nagD – Ribonucleotide monophosphatase NagD, Escherichia coli

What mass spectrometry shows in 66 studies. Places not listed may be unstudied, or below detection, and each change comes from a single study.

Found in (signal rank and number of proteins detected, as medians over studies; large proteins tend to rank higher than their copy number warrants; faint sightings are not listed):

- cultured cells (Escherichia coli with Eggerthella lenta) — rank 390 of 1300 (1 study)
- cultured cells (Escherichia coli with Escherichia virus T7) — rank 850 of 2700 (1 study)
- cultured cells (Escherichia coli with Escherichia phage hildybeyeler) — rank 800 of 2400 (1 study)
- biofilm — rank 790 of 2100 (2 studies, 660 to 920)
- cultured cells (Escherichia coli with Piromyces finnis) — rank 690 of 1600 (1 study)
- cultured cells — rank 760 of 1700 (57 studies, middle half 630 to 930)
- adhered cells — rank 610 of 1000 (1 study)

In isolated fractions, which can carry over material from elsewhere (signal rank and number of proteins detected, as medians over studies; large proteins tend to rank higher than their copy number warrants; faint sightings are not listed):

- cultured cells, protein aggregates — rank 200 of 2400 (1 study)
- culture medium (Escherichia phage lambda with Escherichia coli) — rank 370 of 1500 (1 study)
- cultured cells, soluble fraction — rank 510 of 2100 (1 study)
- cultured cells, insoluble fraction — rank 620 of 2200 (1 study)

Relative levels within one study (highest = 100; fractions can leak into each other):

- fractions of cultured cells: membrane vesicles, gradient fraction 8 100, membrane vesicles 88, membranes 78, membrane vesicles, gradient fraction 7 78, down to membrane vesicles, gradient fraction 4 57

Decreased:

- 90 min outgrowth vs stationary phase (0 min) [Escherichia coli K-12 cells growing in LB]: 3.5x (n=2)

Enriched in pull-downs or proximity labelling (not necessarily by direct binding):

- phosphohistidine analog probe pull-down vs methyl control probe pull-down [photoaffinity probe streptavidin pull-downs from Escherichia coli K-12 lysate]: 4.2x (n=3)
- Resc4 pull-down vs column without bait [soluble lysate of Escherichia coli on Ni-NTA columns]: 6.4x (n=2)